**psaB (Photosystem I P700 chlorophyll a apoprotein A2), Phaeodactylum tricornutum**

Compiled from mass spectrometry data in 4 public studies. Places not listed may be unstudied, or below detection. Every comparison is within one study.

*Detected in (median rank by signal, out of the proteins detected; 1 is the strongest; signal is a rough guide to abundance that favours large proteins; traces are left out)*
cultured cells (Phaeodactylum tricornutum with Marinobacter sp.) | #170 of 4300 (1 study)
cultured cells (Phaeodactylum tricornutum with Rhodophyticola sp.) | #210 of 4600 (1 study)
cultured cells | #270 of 3100 (4 studies, 92 to 410)